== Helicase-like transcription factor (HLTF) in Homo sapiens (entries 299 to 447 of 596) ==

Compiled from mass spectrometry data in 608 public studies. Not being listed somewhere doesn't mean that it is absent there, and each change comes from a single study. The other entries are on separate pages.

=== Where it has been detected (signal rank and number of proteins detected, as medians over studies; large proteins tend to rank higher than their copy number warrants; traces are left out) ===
* colon cancer cells | #3800 of 6100 (1 study)
* vertebra bone marrow | #3600 of 5400 (1 study)
* 2-cell embryo | #3800 of 6100 (1 study)
* OECM-1 cells | #4000 of 6700 (1 study)
* pluripotent stem cells | #3700 of 5600 (1 study)
* OV231 cells | #4200 of 7200 (1 study)
* microglia | #4200 of 7200 (1 study)
* pelvis bone marrow | #3700 of 5500 (1 study)
* Hep3B2.1-7 cells | #4100 of 6600 (1 study)
* HFFF-TERT fibroblasts (Homo sapiens with human cytomegalovirus) | #3800 of 5800 (1 study)
* pericytes | #4100 of 6500 (1 study)
* enteroids | #4000 of 6300 (1 study)
* soleus muscle | #3900 of 5800 (1 study)
* JeKo-1 cells | #3800 of 5500 (1 study)
* mobilized peripheral blood CD34+ cells | #4700 of 8300 (1 study)
* jejunal enterocytes | #4100 of 6200 (1 study)
* aortic endothelial cells | #4800 of 8600 (1 study)
* induced neurons | #4600 of 7800 (2 studies, 4100 to 5200)
* EGI-1 cells | #4000 of 5800 (1 study)
* CD8+ CAR-T cells | #4200 of 6400 (1 study)
* synovial membrane | #4500 of 7000 (1 study)
* brain endothelial cells | #4900 of 8500 (1 study)
* cerebral organoids | #4700 of 7700 (2 studies, 4000 to 5400)
* pericytes (Homo sapiens with Severe acute respiratory syndrome coronavirus 2) | #4300 of 6500 (1 study)
* A431 cells | #4800 of 7900 (1 study)
* pericytes (Homo sapiens with Human immunodeficiency virus 1 with Severe acute respiratory syndrome coronavirus 2) | #4400 of 6500 (1 study)
* HUVEC | #5100 of 8900 (2 studies)
* MV4-11 cells | #4700 of 7400 (3 studies, 3900 to 4800)
* HFFF-TERT fibroblasts (Homo sapiens with Human betaherpesvirus 5) | #4300 of 6200 (1 study)
* cholangiocytes | #4700 of 7500 (1 study)
* lentoid bodies | #5100 of 8700 (1 study)
* articular chondrocytes | #4700 of 7200 (1 study)
* CD34+ hematopoietic stem/progenitor cells | #4600 of 7000 (1 study)
* OPM-2 cells | #5000 of 8100 (1 study)
* iPSC-derived cardiac cells | #4600 of 6800 (1 study)
* prefrontal cortex | #5300 of 8500 (1 study)
* exocrine pancreas | #4700 of 6700 (1 study)
* lung endothelial cells | #5300 of 8500 (1 study)
* LS1034 cells | #5100 of 7900 (1 study)
* liver endothelial cells | #5300 of 8400 (1 study)
* WM239A cells | #5000 of 7100 (1 study)
* cardiac endothelial cells | #5400 of 8400 (1 study)
* kidney endothelial cells | #5400 of 8500 (1 study)
* valve interstitial cells | #5100 of 7600 (1 study)
* blood outgrowth endothelial cells | #5400 of 8300 (1 study)
* neural stem cells | #5600 of 8400 (2 studies, 4300 to 6800)
* iPSC-derived dopaminergic neurons | #5700 of 8800 (1 study)
* leukemic stem/progenitor cells | #5400 of 7800 (1 study)
* endothelial colony forming cells | #5600 of 8300 (1 study)
* colorectal tumor | #6400 of 10000 (1 study)

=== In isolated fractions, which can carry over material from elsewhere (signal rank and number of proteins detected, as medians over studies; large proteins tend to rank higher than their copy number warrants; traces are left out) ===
* Huh7 cells, nucleus | #430 of 4200 (1 study)
* fibroblasts, nucleus (Homo sapiens with Murine respirovirus) | #620 of 6600 (1 study)
* fibroblasts, nucleus | #630 of 6600 (1 study)
* HEK293F cells, nucleus | #600 of 5100 (1 study)
* ARH-77 cells, cell surface | #490 of 2500 (1 study)
* AMO-1 cells, cell surface | #670 of 2600 (1 study)
* HEK293 cells, polysome fractions 9-10 | #700 of 2900 (1 study)
* K562 cells, NP-40-soluble fraction | #1300 of 5400 (1 study)
* HEK293F cells, cytoplasm | #1700 of 5700 (1 study)

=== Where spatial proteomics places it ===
* nucleus | NCI-H1568 cells, NCI-H1975 cells, NCI-H2009 cells, NCI-H727 cells, Flp-In 293 cells, liver, HEK293 cells, SGBS preadipocytes, iNeurons, HCT116 cells
* nucleus, including speckles | HCC827 cells, MCF7 cells, NCI-H322 cells, U251 cells

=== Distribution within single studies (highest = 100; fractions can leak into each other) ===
* biliary tract cancer cell lines 100, endometrium cancer cell lines 40, ovary cancer cell lines 36, soft tissue cancer cell lines 36, down to large intestine cancer cell lines 18
* HCC1569 cells 100, LCC2 cells 98, HCC70 cells 89, HCC1937 cells 70, down to BT-549 cells 53
* HCC38 cells 100, T47D cells 84, CAL-51 cells 67, MCF7 cells 61, down to HCC1419 cells 50
* MDA-MB-453 cells 100, HCC2157 cells 76, HCC1599 cells 75, MDA-MB-468 cells 57, down to SUM185PE cells 40
* induced pluripotent stem cells 100, HT-29 cells 8, RKO cells 5
* embryonic stem cells 100, foreskin fibroblasts 78, embryoid bodies 55
* SEM cells cell surface 100, BEL-1 cells cell surface 84, SUP-B15 cells cell surface 70, REH cells cell surface 68, down to EBV B lymphoblastoid cells cell surface 27
* SET-2 cells 100, HEL92.1.7 cells 83, UT-7 cells 79, RS4;11 cells 39, down to SD-1 cells 2
* SH-4 cells 100, RPMI-7951 cells 68, SK-MEL-1 cells 65, G-361 cells 64, down to SK-MEL-3 cells 41
* HPB-ALL cells 100, Jurkat cells 80, A3 cells 79, P12-ICHIKAWA cells 76, down to TANOUE cells 26
* SU.86.86 cells 100, KYSE-270 cells 92, TT cells 67, COR-L24 cells 44
* Jurkat cells 100, HEK293T cells 64, SK-N-AS cells 35, CAL-33 cells 16
* HEK293T cells 100, HCT116 cells 95, RPE1 cells 57, U2OS cells 49
* SNU-387 cells 100, PH5CH hepatocytes 94, HLF cells 82, HuH-6 cells 78, down to Hep3B cells 32
* NCI-H1975 cells 100, Jurkat cells 95, SK-MEL-2 cells 74, LPS141 cells 59, down to A431 cells 20
* PANC-1 cells 100, HPAC cells 50, SW1990 cells 28, MIA PaCa-2 cells 18, down to AsPC-1 cells 6
* Jurkat cells 100, A549 cells 69, LNCaP cells 57, MCF7 cells 51, down to RKO cells 2
* SNU-387 cells 100, PH5CH-LTm cells 96, PH5CM-LTb1 cells 95, PH5CH cells 93, down to Hep3B cells 32
* GIN8 cells 100, GIN31 cells 71, GIN28 cells 58, astrocytes 47
* fractions of neural stem cells: nucleus 100, whole 37, cytosol 23
* MOLM-16 cells 100, NOMO-1 cells 86, K562 cells 34
* fractions of HEK293T cells: whole 100, microsomes 65, REEP5-positive ER membrane vesicles 46

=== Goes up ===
* human 22Rv1 prostate cancer cells vs human RWPE-1 benign prostate epithelial cells; 22Rv1 prostate cancer cells vs benign RWPE-1 cells, both in MEM: 3.1-fold (n=3)
* human A549 cells expressing doxycycline-induced V5-tagged proteins; IFNα (500 U/ml, 16 h) vs no IFNα, in V5-EGFP expressing cells: 2.4-fold (n=3)
* human acute myeloid leukaemia cells; TGS1 knockdown vs control shRNA: 1.9-fold (n=3)
* human ASC/TERT1 adipose-derived mesenchymal stem cells carrying an empty vector; osteogenic induction for 14 days vs growth medium (day 0), mock control cells: 1.8-fold (n=3)
* primary B cells isolated from human peripheral blood and cultured; EBV infection (4 days) vs uninfected: 2.6-fold (n=3)
* primary B cells isolated from human peripheral blood and cultured; EBV infection (7 days) vs uninfected: 2.5-fold (n=3)
* primary B cells isolated from human peripheral blood and cultured; EBV infection (14 days) vs uninfected: 2.3-fold (n=3)
* primary B cells isolated from human peripheral blood and cultured; EBV infection (28 days) vs uninfected: 1.8-fold (n=3)
* laser-microdissected epithelial cells from human fallopian tube lesions and high-grade serous carcinoma; invasive carcinoma vs FOXJ1-negative epithelium: 2.7-fold (n=6)
* patient-derived GNS166 glioma stem cells cultured as adherent neural stem cell cultures; 5 µM FRB44 vs untreated: 1.5-fold (n=4)
* patient-derived GNS166 glioma stem cells cultured as adherent neural stem cell cultures; 5 µM FRB56 vs untreated: 1.5-fold (n=4)
* left ventricular myocardium of adult women; non-peripartum cardiomyopathy vs healthy donors: 1.6-fold (n=4)
* crude chromatin fraction of human HEK293 cells; heat shock vs control: 1.6-fold (n=3)
* human HEK293T cells; MLN4924 vs DMSO in complete medium: 1.6-fold (n=4)
* human HEK293T cells; MG132 vs DMSO in cysteine-free medium: 2.2-fold (n=4)
* human HFFF-TERT fibroblasts; MG132 (from 2 h after infection) vs no MG132, in vaccinia virus infection at 12 h: 1.8-fold (n=3)
* induced hepatocytes differentiated from human iPSCs in culture vs human induced pluripotent stem cells; induced hepatocytes vs iPSCs, both control: 1.5-fold (n=5)
* human induced pluripotent stem cells 201B7 vs human dermal fibroblasts HDF1388 in culture; iPSC 201B7 vs parental dermal fibroblasts: 1.6-fold (n=3)
* human LNCaP prostate cancer cells vs human RWPE-1 benign prostate epithelial cells; LNCaP prostate cancer cells vs benign RWPE-1 cells, both in MEM: 1.7-fold (n=3)
* early-stage non-small cell lung cancer tumours; large cell carcinoma vs adenocarcinoma: 1.5-fold (n=22)
* early-stage non-small cell lung cancer tumours; large cell neuroendocrine carcinoma vs adenocarcinoma: 1.4-fold (n=10)
* human PC3 prostate cancer cells vs human RWPE-1 benign prostate epithelial cells; PC3 prostate cancer cells vs benign RWPE-1 cells, both in MEM: 2.4-fold (n=3)
* human RD embryonal rhabdomyosarcoma cells; STAU1 knockdown vs control: 1.9-fold (n=3)
* human RWPE-1 benign prostate epithelial cells; KSFM vs MEM culture medium in RWPE-1 cells: 1.9-fold (n=3)
* in vitro differentiated human SGBS adipocytes; 10 µM TBBPS vs DMSO (4 days): 1.7-fold (n=4)
* in vitro differentiated human SGBS adipocytes; rosiglitazone vs DMSO (8 days): 1.6-fold (n=3)
* in vitro differentiated human SGBS adipocytes; 10 µM TBBPS vs DMSO (8 days): 1.8-fold (n=4)
* human SW620 colorectal adenocarcinoma cells vs human SW480 colorectal adenocarcinoma cells; SW620 vs SW480 cells: 2.9-fold (n=3)
* human U-2 OS osteosarcoma cells; CPSF6 knockdown vs non-silencing control, both at 37 °C: 1.6-fold (n=4)
* human U-2 OS osteosarcoma cells; CPSF6 knockdown vs non-silencing control, both at 32 °C: 1.6-fold (n=4)
* human U-2 OS osteosarcoma cells; CPSF6 knockdown vs non-silencing control, both at 39 °C: 1.8-fold (n=4)
* chromatin fraction of human U2OS cells; H2O2 (60 min) vs untreated: 1.5-fold (n=4)
* human U-2 OS osteosarcoma cells; IFN-γ (24 h) vs untreated control at 24 h: 3.6-fold (n=3)

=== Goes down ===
* human 22Rv1 prostate cancer cells; long-term zinc treatment vs untreated: 2.3-fold (n=3)
* human 22Rv1 prostate cancer cells; PeS-9 (4 µM, 48 h) vs DMSO vehicle: 4.5-fold (n=3)
* human A1847 ovarian cancer cells; thalidomide-degrader-resistant vs parental: 2.3-fold (n=4)
* human A375 melanoma cells; riboflavin-deficient vs 1 µM riboflavin medium, 144 h: 1.6-fold (n=5)
* human A375 melanoma cells; CR-1-31-B (10 nM, 36 h) vs DMSO: 2.8-fold (n=4)
* BRAF-inhibitor-resistant human A375R melanoma cells selected with PLX4032; CR-1-31-B (10 nM, 36 h) vs DMSO: 2.5-fold (n=4)
* human A549 cells; PR8 wild-type influenza A virus infection vs mock: 2.2-fold (n=6)
* human A549 cells; PR8 virus with NS1 F103/M106 infection vs mock: 3.1-fold (n=6)
* human A549 cells; NS1 G184R vs NS1 G184 virus (S103/I106 background): 1.5-fold (n=6)
* human A549 lung adenocarcinoma cells; bleomycin (60 ug/mL, 72 h) vs DMSO control: 1.6-fold (n=5)
* human A549 lung adenocarcinoma cells; dexamethasone (1 µM, 48 h) vs untreated: 1.6-fold (n=4)
* human A549 lung carcinoma cells; cisplatin vs dimethylformamide vehicle: 1.9-fold (n=5)
* human A549-ACE2 cells; tubercidin vs DMSO, SARS-CoV infected: 2.1-fold (n=4)
* human A549-ACE2 cells; SARS-CoV-2 infection (24 h) vs uninfected: 1.4-fold (n=2)
* human BT-20 breast cancer cells; CD44 siRNA knockdown vs control: 1.3-fold (n=3)
* human BT474 breast cancer cells; 20 µM E2 vs untreated: 1.7-fold (n=4)
* differentiated epithelial cells of human colon organoids grown in vitro vs stem cells of human colon organoids grown in vitro; differentiated cells vs stem cells: 1.9-fold (n=3)
* 10-week cortical organoids differentiated from human induced pluripotent stem cells vs human induced pluripotent stem cells (UCLiOO017-A-1 line); cortical organoids (IDMA medium) vs undifferentiated iPSCs: 38-fold (n=3)
* cultured human cancer cells carrying mutant p53 R273H; p53 and p62 double knockdown vs control shRNA: 1.5-fold (n=2)
* cultured human cells; covalent PIN1 inhibitor CL41 vs DMSO: 1.7-fold (n=2)
* cultured human cells; covalent PIN1 inhibitor CL71 vs DMSO: 1.5-fold (n=2)
* cultured human cells (FamC set); Torin plus ATR inhibitor vs Torin alone: 1.4-fold (n=4)
* cultured human cells (FamB set); Torin plus ATR inhibitor vs Torin alone: 1.3-fold (n=4)
* embryoid bodies differentiated from human hi12 iPSCs vs human hi12 induced pluripotent stem cells; embryoid bodies vs iPSCs: 1.5-fold (n=3)
* embryoid bodies differentiated from human HS980 embryonic stem cells vs human HS980 embryonic stem cells; embryoid body differentiation vs undifferentiated stem cells: 1.8-fold (n=3)
* FACS-sorted erythroid cells from in vitro differentiation of human CD34+ hematopoietic stem and progenitor cells; orthochromatic stage vs polychromatophilic stage: 2.4-fold (n=4)
* human GSC456 glioblastoma stem cells; YRDC knockdown vs control knockdown, both in high threonine medium: 1.3-fold (n=4)
* human HCT116 cells with auxin-inducible degron-tagged UPF1; auxin-induced UPF1 depletion (24 h) vs DMSO: 1.5-fold (n=4)
* human HCT116 cells; indisulam (24 h) vs DMSO: 2-fold (n=6)
* human HCT116 colorectal cancer cells; CSC-enriched spheroids in serum-free 3D culture vs adherent parental cells in serum-containing medium: 3.5-fold (n=3)
* human HEK293 cells; MRPS27 knockout vs wild type: 1.6-fold (n=4)
* human HEK293 cells; BI03058451 (1 µM, 24 h) vs DMSO: 1.6-fold (n=3)
* human HEK293 cells; cycloheximide (100 µg/ml, 24 h) vs DMSO: 1.5-fold (n=3)